## Cnih4 (Protein cornichon homolog 4) in Mus musculus

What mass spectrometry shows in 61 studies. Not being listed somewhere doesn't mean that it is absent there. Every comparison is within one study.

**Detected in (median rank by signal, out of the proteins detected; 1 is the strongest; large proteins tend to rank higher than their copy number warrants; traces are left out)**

IMG microglial cells | rank 1200 of 8100 (1 study)
spleen | rank 1600 of 8100 (5 studies, 1000 to 5500)
gastrocnemius muscle | rank 1200 of 4100 (3 studies, 860 to 1600)
colon | rank 1700 of 6700 (2 studies, 1100 to 2300)
bone marrow-derived macrophages | rank 1800 of 6300 (3 studies, 1300 to 2100)
pancreatic islets | rank 2300 of 8500 (2 studies, 2200 to 2500)
skeletal muscle | rank 1500 of 3500 (6 studies, 540 to 3100)
heart | rank 1900 of 4900 (5 studies, 1600 to 4500)
BV-2 cells | rank 2400 of 6100 (2 studies, 1600 to 3100)
immortalized bone marrow-derived macrophages | rank 2400 of 5100 (1 study)
jejunum | rank 2500 of 5400 (3 studies, 1600 to 5200)
liver | rank 2800 of 5900 (13 studies, middle half 2500 to 3400)
hippocampus | rank 3100 of 7300 (3 studies, 2600 to 5600)
epididymal white adipose tissue | rank 3000 of 6700 (2 studies, 2400 to 3600)
paw skin | rank 3100 of 6900 (2 studies, 2900 to 3400)
embryonic stem cells | rank 3100 of 6800 (3 studies, 2200 to 4100)
brown adipose tissue | rank 3000 of 6000 (3 studies, 1500 to 3100)
dorsal root ganglion | rank 3600 of 8800 (2 studies, 2200 to 5100)
hepatocytes | rank 2200 of 3300 (3 studies, 1100 to 2800)
brain | rank 3500 of 7500 (3 studies, 2300 to 4000)
subcutaneous white adipose tissue | rank 3400 of 6900 (2 studies, 2800 to 4100)
sciatic nerve | rank 3900 of 6800 (2 studies, 3700 to 4100)
microglia | rank 4600 of 7800 (2 studies, 3000 to 6200)
cytotoxic T cells | rank 4300 of 6800 (2 studies)

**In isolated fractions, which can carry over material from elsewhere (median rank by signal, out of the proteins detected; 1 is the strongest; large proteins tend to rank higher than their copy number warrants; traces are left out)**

brain microvessels, microvascular fragments | rank 670 of 9100 (1 study)
bone marrow, membranes | rank 770 of 8900 (1 study)

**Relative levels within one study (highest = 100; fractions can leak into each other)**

fractions of neural stem cells: nucleus 100, whole 99, cytosol 32
fractions of 4T1 cells: blebbisomes 100, 2800 g pellet 64, large extracellular vesicles 36, motile vesicles 34, down to small extracellular vesicles 12

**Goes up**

splenic follicular B cells from mice, sorted and activated in culture with anti-IgM and IL-4 for 24 h; Myc knockout vs control: 1.6× (n=3)
primary CD4+ T cells from mice transduced with an empty vector; CD3/CD28 activation for 48 h vs non-stimulated, empty vector: 3.4× (n=4)
CD8+ T cells from wild-type mice; CD3/CD28 stimulation for 48 h vs not stimulated, Foxk1 knockout: 2.3× (n=4)
mouse EPP2 pancreatic cancer cells with doxycycline-induced Cas9; Elp3 knockout vs control, both with 50 nM rapamycin: 2× (n=5)
CD11b-positive microglia isolated from cerebrum of mice; APP NL-G-F knock-in vs wild type, 12 months old: 1.6× (n=3)

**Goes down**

liver of mice; advanced NASH (fibrotic) vs normal: 1.7× (n=8)

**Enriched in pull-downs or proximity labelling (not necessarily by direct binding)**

lysosome immunoprecipitates from liver of adult mice; LysoTag (L+) lysosome IP vs control (L-) IP: 39× (n=3)

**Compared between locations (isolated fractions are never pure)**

extracellular vesicles from mouse 4T1 breast cancer cells; MoVes vs small EVs: 2.8× higher (n=3)
mouse neural stem cells; nucleus vs cytosol: 2.7× higher (n=4)